# Cysteamine

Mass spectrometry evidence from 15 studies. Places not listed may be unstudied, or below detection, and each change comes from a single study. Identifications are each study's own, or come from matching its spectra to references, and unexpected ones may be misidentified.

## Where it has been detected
* left ventricle (Homo sapiens) | 3 studies
* blood plasma (Homo sapiens) | 2 studies
* right ventricle (Homo sapiens) | 2 studies
* liver (Mus musculus) | 2 studies
* skeletal muscle (Bos taurus) | 1 study
* liver (Homo sapiens) | 1 study
* cerebrospinal fluid (Homo sapiens) | 1 study
* right atrium (Homo sapiens) | 1 study
* pupa (Megachile rotundata) | 1 study
* hypothalamus neurons (Mus musculus) | 1 study
* dorsal root ganglion (Mus musculus) | 1 study
* heart (Mus musculus) | 1 study
* blood plasma (Rattus norvegicus) | 1 study

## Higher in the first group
* ischemic cardiomyopathy vs donor, males [left ventricular myocardium of human hearts]: 3.7× (n=7)
* dilated cardiomyopathy vs donor, males [left ventricular myocardium of human hearts]: 1.8× (n=7)

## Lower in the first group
* high-fat high-sucrose (western) diet vs chow diet [cecum of male C57BL/6J mice]: 1.7× (n=3)